**UL23, Tegument protein UL23, Human cytomegalovirus [F5HDM3]**

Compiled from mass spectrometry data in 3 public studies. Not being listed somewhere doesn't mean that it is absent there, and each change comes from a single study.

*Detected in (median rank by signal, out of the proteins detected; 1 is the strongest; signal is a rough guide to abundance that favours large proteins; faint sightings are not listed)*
HFFF2 cells (Homo sapiens with Human betaherpesvirus 5) — no. 3600 of 6800 (1 study)
HFFF-TERT fibroblasts (Homo sapiens with Human betaherpesvirus 5) — no. 4200 of 7800 (1 study)
fibroblasts (Homo sapiens with human cytomegalovirus) — no. 4500 of 6600 (1 study)